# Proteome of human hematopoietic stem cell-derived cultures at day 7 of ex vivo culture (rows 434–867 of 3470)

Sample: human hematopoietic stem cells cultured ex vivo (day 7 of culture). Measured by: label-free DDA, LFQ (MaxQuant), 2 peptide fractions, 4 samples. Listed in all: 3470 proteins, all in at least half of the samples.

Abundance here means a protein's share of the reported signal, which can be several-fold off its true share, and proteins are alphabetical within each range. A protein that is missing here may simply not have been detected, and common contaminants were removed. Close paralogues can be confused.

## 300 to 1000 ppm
- ACAT2, Acetyl-CoA acetyltransferase, cytosolic
- ACTL6A, Actin-like protein 6A
- ADRM1, Proteasomal ubiquitin receptor ADRM1
- AHSA1, Activator of 90 kDa heat shock protein ATPase homolog 1
- ANK1, Ankyrin-1
- ANXA1, Annexin A1
- AP2B1, AP-2 complex subunit beta
- ATP5F1C, ATP synthase F(1) complex subunit gamma, mitochondrial
- ATP5F1EP2/ATP5F1E, ATP synthase subunit epsilon-like protein, mitochondrial
- ATP5PO, ATP synthase peripheral stalk subunit OSCP, mitochondrial
- ATP6V1A, V-type proton ATPase catalytic subunit A
- BCLAF1, Bcl-2-associated transcription factor 1
- BLMH, Bleomycin hydrolase
- BZW1, eIF5-mimic protein 2
- CANX, Calnexin
- CASP3, Caspase-3
- CBX5, Chromobox protein homolog 5
- CCDC124, Coiled-coil domain-containing protein 124
- CD36, Platelet glycoprotein 4
- CDK1, Cyclin-dependent kinase 1
- CHMP4A, Charged multivesicular body protein 4a
- COASY, Bifunctional coenzyme A synthase
- COPB2, Coatomer subunit beta'
- COX6C, Cytochrome c oxidase subunit 6C
- CROCC, Rootletin
- CRTAP, Cartilage-associated protein
- CSDE1, Cold shock domain-containing protein E1
- CTSD, Cathepsin D
- DDB1, DNA damage-binding protein 1
- DDX17, Probable ATP-dependent RNA helicase DDX17
- DDX6, Probable ATP-dependent RNA helicase DDX6
- DECR1, 2,4-dienoyl-CoA reductase [(3E)-enoyl-CoA-producing], mitochondrial
- DHX15, ATP-dependent RNA helicase DHX15
- DIABLO, Diablo IAP-binding mitochondrial protein
- DLD, Dihydrolipoyl dehydrogenase, mitochondrial
- DNAJA1, DnaJ homolog subfamily A member 1
- DNAJC9, DnaJ homolog subfamily C member 9
- DYNLL1, Dynein light chain 1, cytoplasmic
- EDF1, Endothelial differentiation-related factor 1
- EIF2S2, Eukaryotic translation initiation factor 2 subunit 2
- EIF3C/EIF3CL, Eukaryotic translation initiation factor 3 subunit C
- EIF3F, Eukaryotic translation initiation factor 3 subunit F
- EIF3J, Eukaryotic translation initiation factor 3 subunit J
- EIF3M, Eukaryotic translation initiation factor 3 subunit M
- ESD, S-formylglutathione hydrolase
- ETFB, Electron transfer flavoprotein subunit beta
- FANCI, Fanconi anemia group I protein
- FARSA, Phenylalanine--tRNA ligase alpha subunit
- FDPS, Farnesyl pyrophosphate synthase
- G6PD, Glucose-6-phosphate 1-dehydrogenase
- GALNT2, Polypeptide N-acetylgalactosaminyltransferase 2
- GANAB, Neutral alpha-glucosidase AB
- GARS1, Glycine--tRNA ligase
- GCN1, Stalled ribosome sensor GCN1
- GMPS, GMP synthase [glutamine-hydrolyzing]
- HADHB, Trifunctional enzyme subunit beta, mitochondrial
- HARS1, Histidine--tRNA ligase, cytoplasmic
- HMBS, Porphobilinogen deaminase
- HMGN2, Non-histone chromosomal protein HMG-17
- HNRNPH3, Heterogeneous nuclear ribonucleoprotein H3
- HYOU1, Hypoxia up-regulated protein 1
- IARS1, Isoleucine--tRNA ligase, cytoplasmic
- ILF3, Interleukin enhancer-binding factor 3
- IPO4, Importin-4
- IREB2, Iron-responsive element-binding protein 2
- KARS1, Lysine--tRNA ligase
- KPNA2, Importin subunit alpha-1
- KPNA4, Importin subunit alpha-3
- LAPTM5, Lysosomal-associated transmembrane protein 5
- LGALS3, Galectin-3
- LMNB2, Lamin-B2
- LRPPRC, Leucine-rich PPR motif-containing protein, mitochondrial
- MAP3K14, Mitogen-activated protein kinase kinase kinase 14
- MAPK1, Mitogen-activated protein kinase 1
- MATR3, Matrin-3
- MBNL1, Muscleblind-like protein 1
- MSH2, DNA mismatch repair protein Msh2
- MTHFD1L, Monofunctional C1-tetrahydrofolate synthase, mitochondrial
- NAP1L4, Nucleosome assembly protein 1-like 4
- NCOR1, Nuclear receptor corepressor 1
- NDUFA8, NADH dehydrogenase [ubiquinone] 1 alpha subcomplex subunit 8
- NUP98, Nuclear pore complex protein Nup98-Nup96
- PAK2, Serine/threonine-protein kinase PAK 2
- PCNP, PEST proteolytic signal-containing nuclear protein
- PEPD, Xaa-Pro dipeptidase
- PPP2R1A, Serine/threonine-protein phosphatase 2A 65 kDa regulatory subunit A alpha isoform
- PPP3CA, Protein phosphatase 3 catalytic subunit alpha
- PRDX5, Peroxiredoxin-5, mitochondrial
- PRPS1, Ribose-phosphate pyrophosphokinase 1
- PSMA5, Proteasome subunit alpha type-5
- PSMB3, Proteasome subunit beta type-3
- PSMB5, Proteasome subunit beta type-5
- PSMB6, Proteasome subunit beta type-6
- PSMB7, Proteasome subunit beta type-7
- PSMC1, 26S proteasome regulatory subunit 4
- PSMC5, 26S proteasome regulatory subunit 8
- PSMC6, 26S proteasome regulatory subunit 10B
- PSMD13, 26S proteasome non-ATPase regulatory subunit 13
- PSMD3, 26S proteasome non-ATPase regulatory subunit 3
- PSMD4, 26S proteasome non-ATPase regulatory subunit 4
- PSMD8, 26S proteasome non-ATPase regulatory subunit 8
- PSME2, Proteasome activator complex subunit 2
- PSME3, Proteasome activator complex subunit 3
- PSMG1, Proteasome assembly chaperone 1
- PUF60, Poly(U)-binding-splicing factor PUF60
- RAB11B/RAB11A, Ras-related protein Rab-11B
- RAB1A, Ras-related protein Rab-1A
- RAB7A, Ras-related protein Rab-7a
- RALY, RNA-binding protein Raly
- RBBP4, Histone-binding protein RBBP4
- RBM14, RNA-binding protein 14
- RBM8A, RNA-binding protein 8A
- RCC1, Regulator of chromosome condensation
- RCC2, Protein RCC2
- RLIG1, RNA ligase 1
- RPA1, Replication protein A 70 kDa DNA-binding subunit
- RPL36AL, Ribosomal protein eL42-like
- RPS6KA3, Ribosomal protein S6 kinase alpha-3
- RSL1D1, Ribosomal L1 domain-containing protein 1
- RTCB, RNA-splicing ligase RtcB homolog
- S100A6, Protein S100-A6
- SAE1, SUMO-activating enzyme subunit 1
- SAFB, Scaffold attachment factor B1
- SDHA, Succinate dehydrogenase [ubiquinone] flavoprotein subunit, mitochondrial
- SEPTIN7, Septin-7
- SERF2, Small EDRK-rich factor 2
- SF1, Splicing factor 1
- SF3B4, Splicing factor 3B subunit 4
- SH3GL1, Endophilin-A2
- SLC25A5, ADP/ATP translocase 2
- SMC1A, Structural maintenance of chromosomes protein 1A
- SNU13, NHP2-like protein 1
- SNW1, SNW domain-containing protein 1
- SPN, Leukosialin
- SPTB, Spectrin beta chain, erythrocytic
- SRRM1, Serine/arginine repetitive matrix protein 1
- SRRM2, Serine/arginine repetitive matrix protein 2
- SRSF1, Serine/arginine-rich splicing factor 1
- SRSF11, Serine/arginine-rich splicing factor 11
- SRSF5, Serine/arginine-rich splicing factor 5
- SSRP1, FACT complex subunit SSRP1
- STOM, Stomatin
- SUB1, Activated RNA polymerase II transcriptional coactivator p15
- SUGT1, Protein SGT1 homolog
- TARDBP, TAR DNA-binding protein 43
- TCERG1, Transcription elongation regulator 1
- TNPO1, Transportin-1
- TRAP1, Heat shock protein 75 kDa, mitochondrial
- UBA2, SUMO-activating enzyme subunit 2
- UBE2D3/UBE2D2, Ubiquitin-conjugating enzyme E2 D3
- UBXN1, UBX domain-containing protein 1
- UQCRB, Cytochrome b-c1 complex subunit 7
- UQCRC2, Cytochrome b-c1 complex subunit 2, mitochondrial
- USP14, Ubiquitin carboxyl-terminal hydrolase 14
- VDAC1, Non-selective voltage-gated ion channel VDAC1
- VTA1, Vacuolar protein sorting-associated protein VTA1 homolog
- YARS1, Tyrosine--tRNA ligase, cytoplasmic
- YBX3, Y-box-binding protein 3

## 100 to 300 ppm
- ABCE1, ATP-binding cassette sub-family E member 1
- ACADVL, Very long-chain specific acyl-CoA dehydrogenase, mitochondrial
- ACAT1, Acetyl-CoA acetyltransferase, mitochondrial
- ACO2, Aconitate hydratase, mitochondrial
- ACP1, Low molecular weight phosphotyrosine protein phosphatase
- ACTR3, Actin-related protein 3
- ADH5, Alcohol dehydrogenase class-3
- ADSL, Adenylosuccinate lyase
- AIMP1, Aminoacyl tRNA synthase complex-interacting multifunctional protein 1
- ALDH18A1, Delta-1-pyrroline-5-carboxylate synthase
- ANP32A, Acidic leucine-rich nuclear phosphoprotein 32 family member A
- ANXA7, Annexin A7
- AP2M1, AP-2 complex subunit mu
- AP2S1, AP-2 complex subunit sigma
- APEX1, DNA repair nuclease/redox regulator APEX1
- API5, Apoptosis inhibitor 5
- ARGLU1, Arginine and glutamate-rich protein 1
- ARPC1B, Actin-related protein 2/3 complex subunit 1B
- ARPC2, Actin-related protein 2/3 complex subunit 2
- ARPC3, Actin-related protein 2/3 complex subunit 3
- ASNS, Asparagine synthetase [glutamine-hydrolyzing]
- ATP5ME, ATP synthase F(0) complex subunit e, mitochondrial
- ATP5MG, ATP synthase F(0) complex subunit g, mitochondrial
- ATP5PB, ATP synthase peripheral stalk subunit b, mitochondrial
- ATP6V1B2, V-type proton ATPase subunit B, brain isoform
- ATP6V1G1, V-type proton ATPase subunit G 1
- ATXN2L, Ataxin-2-like protein
- BAG2, BAG family molecular chaperone regulator 2
- BCCIP, BRCA2 and CDKN1A-interacting protein
- BLVRA, Biliverdin reductase A
- BTF3L4, Transcription factor BTF3 homolog 4
- C11orf98, Uncharacterized protein C11orf98
- CAB39, Calcium-binding protein 39
- CAD, Multifunctional protein CAD
- CAND1, Cullin-associated NEDD8-dissociated protein 1
- CAPG, Macrophage-capping protein
- CAPN1, Calpain-1 catalytic subunit
- CCAR2, Cell cycle and apoptosis regulator protein 2
- CCDC12, Coiled-coil domain-containing protein 12
- CCDC50, Coiled-coil domain-containing protein 50
- CCT6B, T-complex protein 1 subunit zeta-2
- CD82, CD82 antigen
- CDC42, Cell division control protein 42 homolog
- CDH1, Cadherin-1
- CDK11B/CDK11A, Cyclin-dependent kinase 11B
- CDK5RAP3, CDK5 regulatory subunit-associated protein 3
- CHCHD2/CHCHD2P9, Coiled-coil-helix-coiled-coil-helix domain-containing protein 2
- CHCHD3, MICOS complex subunit MIC19
- CHMP1A, Charged multivesicular body protein 1a
- CHMP1B, Charged multivesicular body protein 1b
- CHMP4B, Charged multivesicular body protein 4b
- CHMP5, Charged multivesicular body protein 5
- CHORDC1, Cysteine and histidine-rich domain-containing protein 1
- CIAPIN1, Anamorsin
- CIRBP, Cold-inducible RNA-binding protein
- CLUH, Clustered mitochondria protein homolog
- CMBL, Carboxymethylenebutenolidase homolog
- CNDP2, Cytosolic non-specific dipeptidase
- COPS2, COP9 signalosome complex subunit 2
- COPS3, COP9 signalosome complex subunit 3
- COPS4, COP9 signalosome complex subunit 4
- COPS5, COP9 signalosome complex subunit 5
- CORO1C, Coronin-1C
- CSNK2A1/CSNK2A3, Casein kinase II subunit alpha
- CSRP1, Cysteine and glycine-rich protein 1
- CTBP2, C-terminal-binding protein 2
- DAZAP1, DAZ-associated protein 1
- DDX19A, ATP-dependent RNA helicase DDX19A
- DDX21, Nucleolar RNA helicase 2
- DDX39A, ATP-dependent RNA helicase DDX39A
- DDX54, ATP-dependent RNA helicase DDX54
- DHFR, Dihydrofolate reductase
- DKC1, H/ACA ribonucleoprotein complex subunit DKC1
- DLAT, Dihydrolipoyllysine-residue acetyltransferase component of pyruvate dehydrogenase complex, mitochondrial
- DLST, Dihydrolipoyllysine-residue succinyltransferase component of 2-oxoglutarate dehydrogenase complex, mitochondrial
- DNAJA2, DnaJ homolog subfamily A member 2
- DNAJC7, DnaJ homolog subfamily C member 7
- DNPH1, 5-hydroxymethyl-dUMP N-hydrolase
- DNTTIP2, Deoxynucleotidyltransferase terminal-interacting protein 2
- DPP3, Dipeptidyl peptidase 3
- DRAP1, Dr1-associated corepressor
- DSTN, Destrin
- DTYMK, Thymidylate kinase
- DYNC1H1, Cytoplasmic dynein 1 heavy chain 1
- EEF1E1, Eukaryotic translation elongation factor 1 epsilon-1
- EFHD2, EF-hand domain-containing protein D2
- EIF2A, Eukaryotic translation initiation factor 2A
- EIF3I, Eukaryotic translation initiation factor 3 subunit I
- EIF3K, Eukaryotic translation initiation factor 3 subunit K
- EIF4E, Eukaryotic translation initiation factor 4E
- EIF5B, Eukaryotic translation initiation factor 5B
- EIF6, Eukaryotic translation initiation factor 6
- ENSA, Alpha-endosulfine
- ENY2, Transcription and mRNA export factor ENY2
- EPRS1, Bifunctional glutamate/proline--tRNA ligase
- ERP44, Endoplasmic reticulum resident protein 44
- ETF1, Eukaryotic peptide chain release factor subunit 1
- ETFA, Electron transfer flavoprotein subunit alpha, mitochondrial
- FADD, FAS-associated death domain protein
- FAH, Fumarylacetoacetase
- FARSB, Phenylalanine--tRNA ligase beta subunit
- FERMT3, Fermitin family homolog 3
- FGD3, FYVE, RhoGEF and PH domain-containing protein 3
- FIS1, Mitochondrial fission 1 protein
- G3BP1, Ras GTPase-activating protein-binding protein 1
- GCFC2, Intron Large complex component GCFC2
- GFUS, GDP-L-fucose synthase
- GLOD4, Glyoxalase domain-containing protein 4
- GMPR, GMP reductase 1
- GNAI2, Guanine nucleotide-binding protein G(i) subunit alpha-2
- GNB1, Guanine nucleotide-binding protein G(I)/G(S)/G(T) subunit beta-1
- GOT1, Aspartate aminotransferase, cytoplasmic
- GRSF1, G-rich sequence factor 1
- GSR, Glutathione reductase, mitochondrial
- GSS, Glutathione synthetase
- GSTM3, Glutathione S-transferase Mu 3
- HAT1, Histone acetyltransferase type B catalytic subunit
- HBS1L, HBS1-like protein
- HCLS1, Hematopoietic lineage cell-specific protein
- HMGB3, High mobility group protein B3
- HMGN1, Non-histone chromosomal protein HMG-14
- HMGN5, High mobility group nucleosome-binding domain-containing protein 5
- HSD17B10, 3-hydroxyacyl-CoA dehydrogenase type-2
- HSD17B4, Peroxisomal multifunctional enzyme type 2
- HSP90AB4P, Putative heat shock protein HSP 90-beta 4
- IDH2, Isocitrate dehydrogenase [NADP], mitochondrial
- IMMT, MICOS complex subunit MIC60
- IRF2BP2, Interferon regulatory factor 2-binding protein 2
- JPT1, Jupiter microtubule associated homolog 1
- JPT2, Jupiter microtubule associated homolog 2
- KIFC1, Kinesin-like protein KIFC1
- KPNA1, Importin subunit alpha-5
- LAP3, Cytosol aminopeptidase
- LARP1, La-related protein 1
- LSM4, U6 snRNA-associated Sm-like protein LSm4
- MACROH2A1, Core histone macro-H2A.1
- MAD2L1, Mitotic spindle assembly checkpoint protein MAD2A
- MAP1LC3B/MAP1LC3B2/MAP1LC3A, Microtubule-associated protein 1 light chain 3 beta
- MARS1, Methionine--tRNA ligase, cytoplasmic
- MAT2B, Methionine adenosyltransferase 2 subunit beta
- METAP2, Methionine aminopeptidase 2
- MRPS22, Small ribosomal subunit protein mS22
- MRTO4, mRNA turnover protein 4 homolog
- MT-CO2, Cytochrome c oxidase subunit 2
- MTREX, Exosome RNA helicase MTR4
- MYO5C, Unconventional myosin-Vc
- NAA10, N-alpha-acetyltransferase 10
- NAA15, N-alpha-acetyltransferase 15, NatA auxiliary subunit
- NAP1L1, Nucleosome assembly protein 1-like 1
- NAPA, Alpha-soluble NSF attachment protein
- NCAPH, Condensin complex subunit 2
- NCOA5, Nuclear receptor coactivator 5
- NDE1, Nuclear distribution protein nudE homolog 1
- NDFIP1, NEDD4 family-interacting protein 1
- NELFCD, Negative elongation factor C/D
- NMT1, Glycylpeptide N-tetradecanoyltransferase 1
- NOL7, U3 small nucleolar RNA-associated protein NOL7
- NOP58, Nucleolar protein 58
- NPEPPS, Puromycin-sensitive aminopeptidase
- NT5C2, Cytosolic purine 5'-nucleotidase
- NUCKS1, Nuclear ubiquitous casein and cyclin-dependent kinase substrate 1
- NUDT4B, Diphosphoinositol polyphosphate phosphohydrolase NUDT4B
- NUDT5, ADP-sugar pyrophosphatase
- OLA1, Obg-like ATPase 1
- OTUB1, Ubiquitin thioesterase OTUB1
- OXCT1, Succinyl-CoA:3-ketoacid coenzyme A transferase 1, mitochondrial
- OXSR1, Serine/threonine-protein kinase OSR1
- PACSIN2, Protein kinase C and casein kinase substrate in neurons protein 2
- PAFAH1B1, Platelet-activating factor acetylhydrolase IB subunit beta
- PARK7, Parkinson disease protein 7
- PDHA1, Pyruvate dehydrogenase E1 component subunit alpha, somatic form, mitochondrial
- PES1, Pescadillo homolog
- PFAS, Phosphoribosylformylglycinamidine synthase
- PGM2, Phosphopentomutase
- PLAA, Phospholipase A-2-activating protein
- PNN, Pinin
- POLR2A, DNA-directed RNA polymerase II subunit RPB1
- POLR2E, DNA-directed RNA polymerases I, II, and III subunit RPABC1
- PPIL1, Peptidyl-prolyl cis-trans isomerase-like 1
- PPP1CA, Serine/threonine-protein phosphatase PP1-alpha catalytic subunit
- PPP1CB, Serine/threonine-protein phosphatase PP1-beta catalytic subunit
- PPP2CB, Serine/threonine-protein phosphatase 2A catalytic subunit beta isoform
- PQBP1, Polyglutamine-binding protein 1
- PRMT1, Protein arginine N-methyltransferase 1
- PRMT5, Protein arginine N-methyltransferase 5
- PRPF40A, Pre-mRNA-processing factor 40 homolog A
- PRPF8, Pre-mRNA-processing-splicing factor 8
- PRPS2, Ribose-phosphate pyrophosphokinase 2
- PSIP1, PC4 and SFRS1-interacting protein
- PSMB1, Proteasome subunit beta type-1
- PSMB4, Proteasome subunit beta type-4
- PSMD12, 26S proteasome non-ATPase regulatory subunit 12
- PSMD14, 26S proteasome non-ATPase regulatory subunit 14
- PSMD2, 26S proteasome non-ATPase regulatory subunit 2
- PSMD6, 26S proteasome non-ATPase regulatory subunit 6
- PSMD7, 26S proteasome non-ATPase regulatory subunit 7
- PSMD9, 26S proteasome non-ATPase regulatory subunit 9
- PSPC1, Paraspeckle component 1
- PTPA, Serine/threonine-protein phosphatase 2A activator
- PTPN6, Tyrosine-protein phosphatase non-receptor type 6
- RAB6B, Ras-related protein Rab-6B
- RAC2, Ras-related C3 botulinum toxin substrate 2
- RANBP2, E3 SUMO-protein ligase RanBP2
- RBM10, RNA-binding protein 10
- RBM12, RNA-binding protein 12
- RBM25, RNA-binding protein 25
- RBM4, RNA-binding protein 4
- RFC2, Replication factor C subunit 2
- RFC5, Replication factor C subunit 5
- RHOA, Transforming protein RhoA
- RHOG, Rho-related GTP-binding protein RhoG
- RNMT, mRNA cap guanine-N(7) methyltransferase
- RNPS1, RNA-binding protein with serine-rich domain 1
- RPL22L1, Ribosomal protein eL22-like
- RPN1, Dolichyl-diphosphooligosaccharide--protein glycosyltransferase subunit 1
- RPS4Y1, Small ribosomal subunit protein eS4, Y isoform 1
- RRM1, Ribonucleoside-diphosphate reductase large subunit
- RRP9, U3 small nucleolar RNA-interacting protein 2
- RRS1, Ribosome biogenesis regulatory protein homolog
- SAP18, Histone deacetylase complex subunit SAP18
- SARS1, Serine--tRNA ligase, cytoplasmic
- SART3, Spliceosome associated factor 3, U4/U6 recycling protein
- SEC13, Protein SEC13 homolog
- SEPTIN11, Septin-11
- SERPINH1, Serpin H1
- SET/SETSIP, Protein SET
- SF3A2, Splicing factor 3A subunit 2
- SF3A3, Splicing factor 3A subunit 3
- SF3B1, Splicing factor 3B subunit 1
- SF3B6, Splicing factor 3B subunit 6
- SMC4, Structural maintenance of chromosomes protein 4
- SND1, Staphylococcal nuclease domain-containing protein 1
- SNRPA1, U2 small nuclear ribonucleoprotein A'
- SNRPB2, U2 small nuclear ribonucleoprotein B''
- SNX1, Sorting nexin-1
- SNX2, Sorting nexin-2
- SNX6, Sorting nexin-6
- SQSTM1, Sequestosome-1
- SRP9, Signal recognition particle 9 kDa protein
- SRRT, Serrate RNA effector molecule homolog
- SRSF10, Serine/arginine-rich splicing factor 10
- SRSF9, Serine/arginine-rich splicing factor 9
- STK24, Serine/threonine-protein kinase 24
- SUCLG1, Succinate--CoA ligase [ADP/GDP-forming] subunit alpha, mitochondrial
- TCEA1, Transcription elongation factor A protein 1
- TIAL1, Nucleolysin TIAR
- TMPO, Lamina-associated polypeptide 2, isoform alpha
- TNFAIP8, Tumor necrosis factor alpha-induced protein 8
- TOMM20, Mitochondrial import receptor subunit TOM20 homolog
- TPD52L2, Tumor protein D54
- TRIR, Telomerase RNA component interacting RNase
- TSN, Translin
- TTLL12, Tubulin--tyrosine ligase-like protein 12
- TUBB6, Tubulin beta-6 chain
- TXNL1, Thioredoxin-like protein 1
- TXNRD1, Thioredoxin reductase 1, cytoplasmic
- TYMS, Thymidylate synthase
- UBAP2L, Ubiquitin-associated protein 2-like
- UBE2V2, Ubiquitin-conjugating enzyme E2 variant 2
- UBL4A, Ubiquitin-like protein 4A
- UMPS, Uridine 5'-monophosphate synthase
- UPF1, Regulator of nonsense transcripts 1
- UQCRFS1/UQCRFS1P1, Cytochrome b-c1 complex subunit Rieske, mitochondrial
- UROD, Uroporphyrinogen decarboxylase
- USP15, Ubiquitin carboxyl-terminal hydrolase 15
- USP5, Ubiquitin carboxyl-terminal hydrolase 5
- USP7, Ubiquitin carboxyl-terminal hydrolase 7
- VARS1, Valine--tRNA ligase
- VAT1, Synaptic vesicle membrane protein VAT-1 homolog
- VBP1, Prefoldin subunit 3
- VDAC2, Non-selective voltage-gated ion channel VDAC2
- VPS29, Vacuolar protein sorting-associated protein 29
- VPS35, Vacuolar protein sorting-associated protein 35
- WARS1, Tryptophan--tRNA ligase, cytoplasmic
- WDR76, WD repeat-containing protein 76
- ZRANB2, Zinc finger Ran-binding domain-containing protein 2